**LOC_Os03g21720 Os03g0335300 protein, Oryza sativa**

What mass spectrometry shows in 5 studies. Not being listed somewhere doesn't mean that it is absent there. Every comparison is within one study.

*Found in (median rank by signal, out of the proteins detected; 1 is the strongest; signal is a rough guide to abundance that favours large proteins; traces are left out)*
  leaf (Oryza sativa with Magnaporthe oryzae) | no. 580 of 2300 (1 study)
  leaf | no. 1300 of 6200 (3 studies, 1300 to 1800)
  seedling | no. 1200 of 4200 (1 study)
  shoot | no. 2300 of 4300 (1 study)
  shoot (Oryza sativa with Rhizoctonia solani) | no. 2300 of 4300 (1 study)

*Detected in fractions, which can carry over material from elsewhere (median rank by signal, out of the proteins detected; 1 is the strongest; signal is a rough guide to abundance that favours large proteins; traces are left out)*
  shoot, extracellular vesicles (Oryza sativa with Rhizoctonia solani) | no. 650 of 3300 (1 study)
  shoot, extracellular vesicles | no. 890 of 3900 (1 study)